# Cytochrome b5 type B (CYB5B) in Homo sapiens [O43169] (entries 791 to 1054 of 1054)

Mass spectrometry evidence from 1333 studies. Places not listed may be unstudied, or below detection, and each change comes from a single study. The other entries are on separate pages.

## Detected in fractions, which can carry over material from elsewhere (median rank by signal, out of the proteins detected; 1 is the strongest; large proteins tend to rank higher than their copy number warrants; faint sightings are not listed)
- NGP cells, plasma membrane: no. 340 of 5500 (1 study)
- HEK293F cells, microsomes: no. 290 of 3500 (1 study)
- HEK293T cells, mitochondria: no. 260 of 2800 (3 studies, 36 to 270)
- 16HBE14o- cells, microvesicles: no. 300 of 3800 (1 study)
- vascular smooth muscle cells, extracellular vesicles: no. 320 of 3900 (1 study)
- K562 cells, SMA-resistant membranes: no. 140 of 710 (1 study)
- ARPE-19 cells, late endosomes: no. 260 of 2400 (1 study)
- fetal cortex cerebroids, insoluble extracellular matrix fraction: no. 280 of 2500 (1 study)
- adipocytes, extracellular vesicles: no. 170 of 920 (1 study)
- KG-1a cells, SMA-resistant membranes: no. 290 of 2700 (1 study)
- HEK293 cells, mitochondria: no. 310 of 2900 (5 studies, 52 to 560)
- HEK293 cells, exported nanoparticle-condensate complexes: no. 290 of 2500 (1 study)
- HepG2 cells, mitochondria: no. 240 of 1700 (1 study)
- apoptotic bodies, extracellular vesicles: no. 280 of 2200 (1 study)
- IMR-90 cells, soluble fraction: no. 540 of 7100 (1 study)
- iPSC-derived cardiac fibroblast matrix, decellularized extracellular matrix: no. 520 of 5700 (1 study)
- SK-N-BE(2)-C cells, plasma membrane: no. 500 of 4900 (1 study)
- MCF7 cells, membrane and organelle fraction: no. 300 of 1800 (1 study)
- brain white matter, myelin: no. 500 of 4600 (1 study)
- NBL-S cells, plasma membrane: no. 540 of 4800 (1 study)
- SiHa cells, cytoplasm: no. 370 of 2200 (1 study)
- Huh7 cells, polysomes (Homo sapiens with Poliovirus): no. 250 of 990 (1 study)
- Huh7 cells, polysomes (Homo sapiens with Zika virus): no. 250 of 960 (1 study)
- trophectoderm stem cells, nanovesicles: no. 380 of 2100 (1 study)
- PNT2 cells, membranes: no. 480 of 3000 (1 study)
- K562 cells, mitochondria insoluble fraction: no. 460 of 2700 (1 study)
- cerebral cortex, microvessels: no. 710 of 6100 (1 study)
- Huh7 cells, polysomes: no. 290 of 990 (1 study)
- IMR-90 cells, lysosomes: no. 340 of 1300 (1 study)
- SU-DHL-5 cells, chromatin: no. 540 of 3400 (1 study)
- engineered vascular tissue, soluble extract: no. 870 of 8100 (1 study)
- DOK cells, migrasomes: no. 460 of 2300 (1 study)
- liver, microsomes: no. 610 of 3800 (1 study)
- NCCIT cells, membranes: no. 580 of 3400 (1 study)
- virions (Human betaherpesvirus 5 with Homo sapiens): no. 520 of 2800 (1 study)
- retinal pigment epithelium, mitochondria-enriched fraction: no. 650 of 4100 (1 study)
- retina, RIPA buffer extract: no. 710 of 4600 (1 study)
- THP-1 macrophages, lipid droplets: no. 420 of 1600 (1 study)
- virions (Zaire ebolavirus with Homo sapiens): no. 620 of 3300 (1 study)
- 16HBE14o- cells, microvesicles (Homo sapiens with Mycobacteroides abscessus): no. 730 of 4500 (1 study)
- HEK293F cells, sucrose cushion pellet: no. 490 of 2000 (1 study)
- U2OS cells, mitochondria: no. 500 of 2100 (1 study)
- ARPE-19 cells, early endosomes: no. 580 of 2600 (1 study)
- HCT116 cells, cytoplasm: no. 630 of 3000 (2 studies, 600 to 660)
- skin, amyloid fibril extract: no. 510 of 1900 (1 study)
- glomerulus, cellular fraction: no. 570 of 2300 (1 study)
- Caco-2 cells, culture medium: no. 530 of 2000 (1 study)
- K562 cells, mitochondria soluble fraction: no. 570 of 2200 (1 study)
- kidney tubulointerstitium, cellular fraction: no. 550 of 2000 (1 study)
- LAPC-4 cells, extracellular vesicles: no. 970 of 5600 (1 study)
- HEK293 cells, nucleoplasm: no. 830 of 4000 (1 study)
- BEAS-2B cells, nucleus: no. 810 of 3600 (1 study)
- NCI-H358 tumoroids, extracellular matrix extract: no. 680 of 2500 (1 study)
- fetal cortex cerebroids, soluble ECM fraction: no. 720 of 2800 (1 study)
- lung, soluble fraction: no. 650 of 2300 (1 study)
- hippocampus, RIPA buffer extract: no. 890 of 4200 (1 study)
- metastatic melanoma tissue, extracellular vesicles: no. 1100 of 6000 (1 study)
- liver, low-speed pellet: no. 870 of 3600 (1 study)
- HEK293 cells, soluble fraction: no. 980 of 4300 (1 study)
- U2OS cells, microtubule-enriched residue: no. 800 of 2800 (1 study)
- MDA-MB-231 cells, membranes: no. 1100 of 4300 (1 study)
- RPE1 cells, chromatin: no. 1100 of 4600 (1 study)
- iPSC-derived motor neurons, synaptosomes: no. 950 of 3300 (1 study)
- HEK293T cells, microsomes: no. 1300 of 6400 (1 study)
- glioblastoma cells, mitochondria-associated membranes: no. 1500 of 7500 (1 study)
- HEK293F cells, cytoplasm: no. 1400 of 5700 (1 study)
- Jurkat cells, extracellular vesicles: no. 1200 of 4600 (1 study)
- MDA-MB-231 cells, cytosol: no. 1200 of 4200 (1 study)
- foreskin fibroblasts, cytoplasm: no. 1500 of 5900 (1 study)
- SW480 cells, culture medium: no. 1500 of 5100 (1 study)
- IMR-90 cells, insoluble fraction: no. 1900 of 7300 (1 study)

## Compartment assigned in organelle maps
- endoplasmic reticulum (UniProt gives mitochondrion): MRC-5 cells, fibroblasts, HEK293 cells, SGBS adipocytes, THP-1 cells, iNeurons

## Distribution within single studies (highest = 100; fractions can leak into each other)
- endometrium cancer cell lines 100, pancreas cancer cell lines 92, large intestine cancer cell lines 80, upper aerodigestive tract cancer cell lines 69, down to haematopoietic and lymphoid cancer cell lines 31
- BT-20 cells 100, SUM149PT cells 74, MCF7 cells 70, HCC38 cells 69, down to CAL-51 cells 49
- HCC1937 cells 100, HCC1599 cells 45, BT-549 cells 41, MDA-MB-453 cells 41, down to HCC2157 cells 37
- hepatocytes 100, liver sinusoidal endothelial cells 42, hepatic stellate cells 35, Kupffer cells 28
- induced pluripotent stem cells 100, RKO cells 98, HT-29 cells 54
- BV-173 cells cell surface 100, SUP-B15 cells cell surface 95, TOM-1 cells cell surface 83, RS4;11 cells cell surface 64, down to SEM cells cell surface 31
- HL-60 cells 100, ML-2 cells 79, NB4 cells 75, Kasumi-1 cells 55, down to MM6 cells 17
- SK-MEL-1 cells 100, SK-MEL-3 cells 58, RPMI-7951 cells 44, SH-4 cells 41, down to A375 cells 23
- SU.86.86 cells 100, TT cells 59, KYSE-270 cells 45, COR-L24 cells 15
- AsPC-1 cells 100, PL45 cells 53, Hs 766T cells 53, MIA PaCa-2 cells 30
- Caco-2 cells membranes 100, PNT2 cells membranes 38, SK-BR-3 cells membranes 17
- fractions of trophectoderm stem cells: nanovesicles 100, whole 62, extracellular vesicles 50
- CAL-33 cells 100, Jurkat cells 89, SK-N-AS cells 78, HEK293T cells 49
- HCT116 cells 100, U2OS cells 27, RPE1 cells 24, HEK293T cells 22
- PLC/PRF/5 cells 100, Huh7 cells 62, HepG2 cells 55, HuH-1 cells 43, down to SNU-387 cells 21
- NCI-H2030 cells 100, A431 cells 84, SK-MEL-2 cells 55, MCF7 cells 55, down to LPS141 cells 31
- AsPC-1 cells 100, MIA PaCa-2 cells 35, HPAC cells 31, PANC-1 cells 30, down to SW1990 cells 11
- PLC/PRF/5 cells 100, Huh7 cells 63, HepG2 cells 55, HuH-1 cells 43, down to PH5CM-LTb1 cells 15
- NBL-S cells 100, NLF cells 91, SH-SY5Y cells 48
- astrocytes 100, GIN28 cells 59, GIN8 cells 42, GIN31 cells 37
- A2780 cells 100, IGROV1 cells 85, CaOV3 cells 76, SK-OV-3 cells 68, down to NIH:OVCAR-3 cells 32
- fractions of HEK293T cells: REEP5-positive ER membrane vesicles 100, microsomes 13, whole 5
- fractions of HEK293T cells: SEC61b-positive ER membrane vesicles 100, microsomes 18, whole 10
- fractions of MDA-MB-231 cells: motile vesicles 100, blebbisomes 85, large extracellular vesicles 70, small extracellular vesicles 6

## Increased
- gemcitabine (20 nM, 24 h) vs untreated [human A375 melanoma cells]: 1.5x (n=3)
- osteogenic induction for 14 days vs growth medium (day 0), mock control cells [human ASC/TERT1 adipose-derived mesenchymal stem cells carrying an empty vector]: 1.9x (n=3)
- perihilar cholangiocarcinoma vs intrahepatic cholangiocarcinoma on normal liver [fresh-frozen tumour tissue from patients with liver or bile duct cancers]: 3.1x (n=5)
- day 25 vs day 0 of differentiation [human cerebral organoids derived from stem cells]: 1.3x (n=4)
- colorectal adenocarcinoma vs matched benign colonic mucosa [colorectal adenocarcinoma tissue of colorectal cancer patients vs colonic mucosa of colorectal cancer patients]: 1.6x (n=15)
- cortical organoids (IDMA medium) vs undifferentiated iPSCs [10-week cortical organoids differentiated from human induced pluripotent stem cells vs human induced pluripotent stem cells (UCLiOO017-A-1 line)]: 2x (n=3)
- cortical organoids (BrainPhys medium) vs undifferentiated iPSCs [10-week cortical organoids differentiated from human induced pluripotent stem cells vs human induced pluripotent stem cells (UCLiOO017-A-1 line)]: 2.7x (n=3)
- Torin plus ATR inhibitor vs Torin alone [cultured human cells (FamC set)]: 1.4x (n=4)
- rosiglitazone vs solvent control [adipocytes differentiated in culture from stromal vascular fraction cells of human subcutaneous adipose tissue]: 2x (n=7)
- MRPS27 knockout vs wild type [human HEK293 cells]: 1.8x (n=4)
- cPDS vs untreated [human HEK293T cells]: 1.7x (n=5)
- cysteine-free medium vs complete medium (24 h) [human HEK293T cells]: 1.7x (n=4)
- MG132 vs DMSO in cysteine-free medium [human HEK293T cells]: 1.7x (n=4)
- 14 days on 3D PDMS scaffolds vs day 0 [CD34-positive hematopoietic stem cells from mobilized peripheral blood of healthy donors, expanded in vitro]: 1.6x (n=4)
- testosterone, follistatin and myokine cocktail combined vs untreated [human embryonic stem cell-derived skeletal muscle myotubes (GENEA016 line) differentiated in culture]: 1.6x (n=3)
- narciclasine (24 h) vs DMSO [human HMC3 microglial cells]: 1.7x (n=3)
- Torin2 (24 h) vs DMSO [human HMC3 microglial cells]: 1.8x (n=3)
- poliovirus (3 h) vs mock [polysomes isolated from human Huh7 cells]: 2.3x (n=3)
- poliovirus (4 h) vs mock [polysomes isolated from human Huh7 cells]: 3.2x (n=3)
- replicative senescent vs proliferative, both ATP-supplemented [NP-40-insoluble fraction of human IMR90 lung fibroblasts]: 1.8x (n=4)
- Inflachromene (5 days) vs untreated [proliferative early-passage human IMR90 lung fibroblasts]: 1.8x (n=3)
- day 1 vs day 0 of neuronal differentiation [H9 human embryonic stem cells differentiating into induced neurons by NGN2 induction]: 1.4x (n=2)
- day 2 vs day 0 of neuronal differentiation [H9 human embryonic stem cells differentiating into induced neurons by NGN2 induction]: 1.6x (n=2)
- day 4 vs day 0 of neuronal differentiation [H9 human embryonic stem cells differentiating into induced neurons by NGN2 induction]: 1.4x (n=2)
- day 6 vs day 0 of neuronal differentiation [H9 human embryonic stem cells differentiating into induced neurons by NGN2 induction]: 1.5x (n=2); this study has 3 more such comparisons
- ATG12 knockout vs wild type [human H9 embryonic stem cell-derived induced neurons at day 20 of differentiation]: 1.5x (n=4)
- iPSC 201B7 vs parental dermal fibroblasts [human induced pluripotent stem cells 201B7 vs human dermal fibroblasts HDF1388 in culture]: 1.8x (n=3)
- JC polyomavirus infection (day 28) vs mock infection [small extracellular vesicles from the supernatant of human iPSC-derived astrocytes]: 2x (n=4)
- day 60 vs day 5 of maturation, cTnC D65A mutant [human iPSC-derived cardiomyocytes]: 2.3x (n=3)
- day 17 of differentiation vs day 0 [human induced pluripotent stem cells differentiated into keratinocytes in culture]: 1.9x (n=5)
- day 7 of neuronal differentiation vs undifferentiated iPSCs [human KOLF2.1J iPSCs differentiated into neurons in culture]: 2.4x (n=5)
- day 10 of neuronal differentiation vs undifferentiated iPSCs [human KOLF2.1J iPSCs differentiated into neurons in culture]: 2.2x (n=5)
- day 14 of neuronal differentiation vs undifferentiated iPSCs [human KOLF2.1J iPSCs differentiated into neurons in culture]: 2.5x (n=5)
- day 21 of neuronal differentiation vs undifferentiated iPSCs [human KOLF2.1J iPSCs differentiated into neurons in culture]: 2.5x (n=5)
- day 28 of neuronal differentiation vs undifferentiated iPSCs [human KOLF2.1J iPSCs differentiated into neurons in culture]: 2.3x (n=5)
- day 5 vs day 0 of doxycycline-induced NGN3 differentiation [human NGN3-inducible iPSC-derived neurons (NGN3m line) differentiated in culture]: 2x (n=3)
- HSV-1 (MOI 1, 5 days) vs mock infection [human iPSC-derived (KOLF2.1J) neurons differentiated for 21 days]: 1.5x (n=3)
- day 4 of differentiation vs day 0 iPSCs [human Ff-I01 iPSCs differentiated into hepatocyte-like cells in 2D culture]: 2.1x (n=2)
- day 7 of differentiation vs day 0 iPSCs [human Ff-I01 iPSCs differentiated into hepatocyte-like cells in 2D culture]: 1.8x (n=3)
- day 9 of differentiation vs day 0 iPSCs [human Ff-I01 iPSCs differentiated into hepatocyte-like cells in 2D culture]: 1.6x (n=3)
- day 11 of differentiation vs day 0 iPSCs [human Ff-I01 iPSCs differentiated into hepatocyte-like cells in 2D culture]: 1.5x (n=3); this study has 3 more such comparisons
- CDS2 knockout vs control sgRNA [human K562 leukemia cells]: 1.8x (n=4)
- ATP6V1E1 knockdown vs non-targeting control [lysosomes isolated by Lyso-IP from human K562 CRISPRi cells (total lysosomal extract)]: 1.3x (n=3)
- differentiation day 3 (72 h) vs proliferating myoblasts (day -1) [immortalized human KM155C25 skeletal muscle satellite cells]: 1.5x (n=3)
- differentiation day 4 (96 h) vs proliferating myoblasts (day -1) [immortalized human KM155C25 skeletal muscle satellite cells]: 1.7x (n=3)
- hepatocellular carcinoma vs intrahepatic cholangiocarcinoma on normal liver [fresh-frozen tumour tissue from patients with liver or bile duct cancers]: 2.4x (n=6)
- compound T (48 h) vs DMSO [human LNCaP cells]: 1.7x (n=3)
- co-culture with neural progenitor cells vs spheroids alone [human MCF-7 breast cancer cells FACS-sorted from 3D spheroids]: 1.4x (n=4)
- tamoxifen-resistant (TAMR) vs parental, both serum-starved and unstimulated [human MCF7 breast cancer cells]: 1.6x (n=3)
- palbociclib (7 days) vs DMSO, in serum-containing medium [human MDA-MB-231 breast cancer cells]: 1.3x (n=2)
- day 10 vs day 1 of differentiation, without IGF1 [primary human myotubes differentiated in culture from skeletal muscle myoblasts in serum-free medium]: 1.8x (n=4)
- day 10 vs day 1 of differentiation, with IGF1 [primary human myotubes differentiated in culture from skeletal muscle myoblasts in serum-free medium]: 2.2x (n=4)
- day 59 duct-like organoids vs day 13 pancreatic progenitors [pancreatic cells differentiated in vitro from human embryonic stem cell line HUES8]: 1.6x (n=3)
- 500 nM brequinar (7 days) vs DMSO [human PaTu-8902 pancreatic cancer cells]: 1.3x (n=3)
- compound T (48 h) vs DMSO [human PC3 cells]: 1.7x (n=3)
- olaparib plus abiraterone (24 h) vs untreated [patient-derived organoids from metastatic prostate cancer (line B110L)]: 1.5x (n=2)
- doxycycline-induced EWSR1-FLI1 knockdown vs untreated [human RD-ES Ewing sarcoma cells with doxycycline-inducible EWSR1-FLI1 shRNA]: 1.7x (n=3)
- palbociclib alone (enlarged) vs palbociclib plus Torin1 for 6 days [human RPE1 cells arrested in G1 with palbociclib]: 1.3x (n=3)
- enlarged cells vs contact-inhibited cells, both in palbociclib for 6 days [human RPE1 cells arrested in G1 with palbociclib]: 1.3x (n=3)
- 10 µM TBBPA vs DMSO (8 days) [in vitro differentiated human SGBS adipocytes]: 1.8x (n=4)
- differentiated vs undifferentiated, wild type [human SH-SY5Y neuroblastoma cells]: 2x (n=3)
- retinoic acid in 10% FBS for 6 days vs undifferentiated [human SH-SY5Y neuroblastoma cells]: 2.2x (n=3)
- differentiation for 10 days vs undifferentiated, wild type [human SH-SY5Y neuroblastoma cells]: 2.6x (n=3)
- FB23-2 (8 µM, 24 h) vs DMSO [patient-derived SU-DIPGXIII diffuse midline glioma cells]: 4x (n=3)
- MZ1-resistant vs parental [human SUM159 breast cancer cells]: 1.5x (n=4)
- acidic pH 6.4 vs pH 7.4, both in hypoxia [human SW1222 colorectal cancer cells]: 1.5x (n=3)
- oxaliplatin vs untreated, both with scramble siRNA [human SW620 colorectal cancer cells]: 2.5x (n=3)
- oxaliplatin vs untreated, both with OGT knockdown [human SW620 colorectal cancer cells]: 4.1x (n=3)
- chemotherapy vs DMSO [human SW620 colorectal adenocarcinoma cells expressing HLA-A*03:01]: 1.7x (n=3)
- 20 nm ammonium gold nanoparticles (15 µg/mL, 24 h) vs untreated [undifferentiated human THP-1 monocytic cells]: 1.6x (n=3)
- Semliki Forest virus infection vs mock [human THP-1 cells]: 1.5x (n=4)
- TNF plus cycloheximide (4 h) vs before treatment [culture supernatant of human THP-1 cells]: 1.8x (n=4)
- DON vs untreated [human U1 promonocytic cells latently infected with HIV-1]: 1.3x (n=3)
- temozolomide for 6 days vs untreated [human U251 glioblastoma cells under continuous temozolomide treatment]: 1.5x (n=5)
- DON vs untreated [human U937 promonocytic cells]: 1.4x (n=3)
- DON plus prostratin vs untreated [human U937 promonocytic cells]: 1.5x (n=3)
- reconditioning with whole blood vs decellularized [tissue-engineered human veins]: 6.5x (n=15)

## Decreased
- riboflavin-deficient vs 1 µM riboflavin medium, 144 h [human A375 melanoma cells]: 1.7x (n=5)
- triple-negative breast tumor vs matched adjacent non-tumor tissue [surgically resected breast tissue from patients with triple-negative breast cancer]: 1.9x (n=9)
- 3D culture vs 2D culture [human C3A hepatocellular carcinoma cells]: 1.5x (n=3)
- hESC-macrophage engraftment vs no macrophages, day 3 [engineered cardiac microtissues from human embryonic stem cell-derived cardiomyocytes and fibroblasts]: 1.5x (n=7)
- Plasmax vs DMEM culture medium [human CRL-1620 brain cancer cells]: 2.4x (n=3)
- 14 days of differentiation (PBS) vs undifferentiated [human neural stem cells differentiated in culture for 14 days vs human neural stem cells in culture]: 2.1x (n=3)
- 30 days of differentiation vs undifferentiated stem cells [human neocortex-derived neuroepithelial stem cell cultures]: 1.6x (n=3)
- 90 days of differentiation vs undifferentiated stem cells [human neocortex-derived neuroepithelial stem cell cultures]: 1.6x (n=3)
- HNF4A DNA-binding domain deletion vs wild type, at day 16 [immature hepatocytes (day 16 of differentiation) derived from human embryonic stem cells]: 1.6x (n=4)
- 25 µM mitragynine (24 h) vs DMSO vehicle [human HT-29 colorectal adenocarcinoma cells]: 2.1x (n=5)
- MYLIP knockdown vs non-targeting control [lysosomes isolated by Lyso-IP from human K562 CRISPRi cells (total lysosomal extract)]: 1.3x (n=3)
- hepatocellular carcinoma tumor vs adjacent non-tumor tissue [liver tissue from patients with hepatocellular carcinoma]: 1.9x (n=124)
- MALAT1 knockdown vs negative control [human LM3 hepatocellular carcinoma cells]: 1.7x (n=3)
- apalutamide-resistant vs parental [human LNCaP prostate cancer cells grown as 3D organoids in matrix]: 1.5x (n=4)
- TA shRNA knockdown vs wild type (10 days) [human MKL-1 Merkel cell carcinoma cells]: 1.7x (n=3)
- day 120 vs day 40 in hSYN1::dTomato+ neurons [hSYN1::dTomato-positive cells FACS-sorted from telencephalic organoids grown from human H9 dual reporter stem cells]: 1.4x (n=3)
- radioresistant OE33R vs parental radiosensitive OE33P [human OE33 oesophageal adenocarcinoma cells]: 2x (n=4)
- sotorasib (3 days) vs DMSO [human pancreatic ductal adenocarcinoma cells]: 1.7x (n=3)
- sotorasib (5 days) vs DMSO [human pancreatic ductal adenocarcinoma cells]: 2x (n=3)
- PC3 prostate cancer cells vs benign RWPE-1 cells, both in MEM [human PC3 prostate cancer cells vs human RWPE-1 benign prostate epithelial cells]: 1.8x (n=3)
- 10 µM TBBPS vs DMSO (4 days) [in vitro differentiated human SGBS adipocytes]: 2.6x (n=4)
- SORD neuropathy vs healthy controls [gastrocnemius muscle biopsies from humans]: 2.7x (n=3)
- periprosthetic joint infection vs non-infectious arthroplasty failure [sonicate fluid from arthroplasty components removed at revision surgery from people]: 1.5x (n=24)
- TA shRNA knockdown vs no knockdown, both with doxycycline for 9 days [human WaGa Merkel cell carcinoma cells]: 1.7x (n=3)
- TA shRNA knockdown vs wild type (10 days) [human WaGa Merkel cell carcinoma cells]: 2x (n=3)

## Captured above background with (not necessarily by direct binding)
- ILS-2 probe vs DMSO [avidin pull-downs of the soluble fraction from human A549 cells]: 4x (n=6)
- STA-181 probe vs DMSO [avidin pull-downs of clicked proteomes from human A549 cells]: 17x (n=4)
- calnexin-HA pull-down vs untagged-cell pull-down, mock-infected [anti-HA pull-downs of ER-enriched post-mitochondrial fractions from human A549 cells]: 9.3x (n=6)
- VU439 probe vs vehicle (DMSO) [streptavidin-enriched cross-linked proteins from doxycycline-inducible human CFBE41o- bronchial epithelial cells expressing F508del CFTR]: 3.5x (n=4)
- APEX-KCNK3 pull-down vs YFP or empty-vector control [streptavidin pull-downs of biotinylated proteins from human cells expressing APEX constructs]: quantified only in APEX-KCNK3 (n=3)
- TXNDC15-GFP pull-down vs control IP [GFP pull-downs from human cultured epithelial cells]: quantified only in TXNDC15-GFP IP (n=2)
- x-alk-IAA probe with UV vs without UV [neutravidin pull-downs of clicked probe-labeled proteins from human epithelial cancer cells]: 2.7x (n=4)
- x-alk-TA probe with UV vs without UV [neutravidin pull-downs of clicked probe-labeled proteins from human epithelial cancer cells]: 3.3x (n=4)
- HUWE1 pull-down vs IgG control, parental cells [immunoprecipitates from parental human HCT116 cells]: quantified only in Parental HUWE1 IP (n=3)
- PP1alpha pull-down vs GFP alone [Strep-Tactin pull-downs from human HEK293 Flp-In T-REx cells stably expressing Strep-HA tagged bait proteins]: quantified only in PP1alpha bait (n=3)
- FLAG-SFXN4 pull-down vs control pull-down [anti-FLAG pull-downs from human HEK293 cells]: 6.7x (n=3)
- APEX2-CFTR WT pull-down vs non-transfected cells [streptavidin pull-downs of biotinylated proteins from human HEK293 cells]: quantified only in APEX2-CFTR WT (n=3)
- Drp1 nanotrap D7 pull-down vs GFP-Trap control [anti-Drp1 nanotrap and GFP-Trap pull-downs from soluble lysates of human HEK293 cells]: 2.4x (n=3)
- alkyne probe ABP816 pull-down vs DMSO [streptavidin pull-downs of probe-labelled HEK293 cell lysate]: quantified only in Probe ABP816 (n=3)
- FLAG-TOM20 pull-down vs control pull-down [anti-FLAG pull-downs of mitochondria from human HEK293 Flp-In T-REx cells]: 10x (n=4)
- GFP-NRBP1 pull-down vs wild-type cells (no GFP), untreated [anti-GFP pull-downs from human HEK293 cells]: 2.4x (n=5, technical repeats)
- hydroxylamine-treated (S-palmitoylated protein enrichment) vs no hydroxylamine control [acyl-biotin exchange streptavidin pull-downs from human HEK293 cells]: quantified only in hydroxylamine (n=4)
- ZDHHC15(Y184G) vs wild-type ZDHHC15, both labelled with 20-cPr probe [probe-labelled, click-enriched proteins from human HEK293T cells overexpressing ZDHHC15]: 4.5x (n=4)
- ZDHHC20(Y181G) vs wild-type ZDHHC20, both labelled with 18-Bz probe [probe-labelled, click-enriched proteins from human HEK293T cells overexpressing ZDHHC20]: 5.3x (n=4)
- alk-16 labelling vs DMSO, both hydroxylamine eluted [click chemistry streptavidin pull-downs (hydroxylamine eluted) from human HEK293T cells]: 25x (n=3)
- TOMM22-FLAG pull-down vs empty vector pull-down [anti-FLAG pull-downs from mitochondria of human HEK293T cells]: 2.3x (n=4)
- TOMM22-FLAG pull-down vs empty vector pull-down, both after tBu-PhoX crosslinking [anti-FLAG pull-downs from mitochondria of human HEK293T cells]: 4.6x (n=5)
- PRPF6 pull-down vs no-antibody control [immunoprecipitates from iPSC-derived human neural stem cells (day 15)]: quantified only in PRPF6 IP (n=4)
- probe 5a (2 µM, 1 h) vs DMSO [probe-labelled proteins enriched by NeutrAvidin pull-down from human Jurkat cells]: 3.9x (n=3)
- STA-181 probe vs DMSO [avidin pull-downs of clicked proteomes from human MDA-MB-468 breast cancer cells]: quantified only in probe (n=4)
- ZDHHC15(Y184G) vs wild-type ZDHHC15, both labelled with 20-cPr probe [probe-labelled, click-enriched proteins from human PANC-1 cells overexpressing ZDHHC15]: 26x (n=4)
- ZDHHC20(Y181G) vs wild-type ZDHHC20, both labelled with 18-Bz probe [probe-labelled, click-enriched proteins from human PANC-1 cells overexpressing ZDHHC20]: 8.3x (n=4)
- probe 12 pull-down vs DMSO [streptavidin pull-downs from human RAMOS cells labelled in cells with an alkyne probe]: quantified only in acrylamide probe 12 (n=3)
- OB-b3 probe (1 µM) vs null probe (20 µM) [biotin-azide Neutravidin pull-downs of photo-crosslinked probe-labelled proteins from human SJSA-1 cells]: 11x (n=4)
- OP-1 probe (10 µM) vs null probe (20 µM) [biotin-azide Neutravidin pull-downs of photo-crosslinked probe-labelled proteins from human SJSA-1 cells]: 7.3x (n=4)
- PP-2 probe (5 µM) vs null probe (20 µM) [biotin-azide Neutravidin pull-downs of photo-crosslinked probe-labelled proteins from human SJSA-1 cells]: 9.8x (n=4)
- OB-b3 probe vs parent compound OB-b alone [streptavidin-type (NeutrAvidin) enrichment of probe-labelled proteins from human SJSA-1 cells]: quantified only in probe (n=4)
- probe PP-2 vs parent compound without probe [biotin-neutravidin enrichments of photo-crosslinked, clicked proteins from human SJSA-1 osteosarcoma cells]: 3x (n=4)
- NS4A BioID vs negative control [BioID proximity-labelled proteins from human T-REx HEK293 cells]: 7.6x (n=4)
- GFP-FAM134B pull-down vs GFP alone [anti-GFP pull-downs from human U2OS cells]: quantified only in FAM134B DMSO (n=3)
- Cav-1 pull-down vs IgG isotype control pull-down [anti-Cav-1 pull-downs from human XG-21 myeloma cells vs anti-IgG isotype control pull-downs from human XG-21 myeloma cells]: quantified only in Cav-1 IP (n=5)

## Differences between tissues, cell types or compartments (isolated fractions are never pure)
- adipocyte-fraction EVs vs stromal vascular fraction EVs [Homo sapiens extracellular vesicles]: 3.1x higher (n=11)
- density fraction 4 (endo-lysosomal-enriched EVs) vs fraction 1 (plasma membrane-enriched EVs) [extracellular vesicles isolated by density gradient from postmortem brain tissue of individuals with Alzheimer's disease]: 1.5x higher (n=8)
- density fraction 7 (mitochondria-enriched EVs) vs fraction 4 (endo-lysosomal-enriched EVs) [extracellular vesicles isolated by density gradient from postmortem brain tissue of individuals with Alzheimer's disease]: 1.5x higher (n=8)
- density fraction 8 vs fraction 1 [extracellular vesicles isolated by density gradient from postmortem brain tissue of individuals with Alzheimer's disease]: 2.8x higher (n=5)
- membrane/organelle fraction vs cytosol, resting cells [Homo sapiens CD4+ T cells]: 4.9x higher (n=3)
- isolated cerebral vessels vs bulk cortical tissue [cortical brain tissue of healthy adult humans]: 2.9x higher (n=4)
- nucleus vs cytoplasm in mock-infected cells [Homo sapiens cultured cells]: 5.1x lower (n=4)
- fibroblastic foci vs IPF alveoli [laser-capture microdissected formalin-fixed lung tissue from humans]: 2x higher (n=12)
- nuclear vs cytoplasmic fraction, mock-infected [Homo sapiens foreskin fibroblasts]: 2.7x lower (n=3)
- microsomes vs cell lysate [human HEK293T cells expressing cleavable epitope-tagged REEP5]: 2.1x higher (n=3)
- microsomes vs cell lysate [human HEK293T cells expressing cleavable epitope-tagged SEC61b]: 1.8x higher (n=3)
- hepatic stellate cells vs hepatocytes [Homo sapiens]: 2.7x lower (n=3)
- HT-29 cells vs iPSCs [Homo sapiens]: 1.7x lower (n=3)
- HUVECs vs iPSCs [Homo sapiens]: 2.2x lower (n=3)
- KURAMOCHI vs NIHOVCAR3 cells [Homo sapiens]: 2x higher (n=6)
- liver sinusoidal endothelial cells vs hepatocytes [Homo sapiens]: 2.3x lower (n=3)
- MoVes vs small EVs [extracellular vesicles from human MDA-MB-231 breast cancer cells]: 15x higher (n=3)
- hSYN1::dTomato+ neurons vs SOX2::EGFP+ progenitors at day 60 [Homo sapiens]: 1.3x higher (n=3)
- stroma vs tumor epithelium [Homo sapiens]: 2.7x lower (n=15)
- PC3 vs 22RV1 cells, both vehicle controls in full medium [Homo sapiens]: 2.7x lower (n=2)
- small membrane-bound remnants vs cell lysate [human SW480 colorectal cancer cells]: 1.6x higher (n=3)
- large extracellular vesicles vs cell lysate [human SW620 colorectal cancer cells]: 2.4x lower (n=3)

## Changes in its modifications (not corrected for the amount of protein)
- K115 acetylation (O43169): KANSL2 knockout vs wild type [human JJN3 multiple myeloma cells]: 1.5x lower (n=4)
- S108 phosphorylation (O43169): 10% serum (10 min) vs untreated [human ML-1 cells]: 5.8x lower (n=4)
- S2 phosphorylation (O43169): additional 10% serum (10 min) vs untreated [human SU-DHL-4 cells]: 130x lower (n=4)
- S23 phosphorylation (O43169): SCF (30 min) vs untreated [human skin-derived mast cells cultured from skin]: quantified only in SCF 30 min (n=3)
- S23 phosphorylation (O43169): SCF (30 min) vs untreated [human skin-derived mast cells cultured from foreskin tissue]: quantified only in SCF 30 min (n=3)
- S23 phosphorylation (O43169): MRTX1257 (24 h) vs DMSO [human SW837 colorectal cancer cells]: 1.5x higher (n=4)
- S37 phosphorylation (O43169): 18 nM carfilzomib (24 h) vs DMSO [human MM.1S multiple myeloma cells]: 8.6x higher (n=3)
- S85 phosphorylation (O43169): MRTX1257 (72 h) vs DMSO [human SW837 colorectal cancer cells]: 1.4x lower (n=4)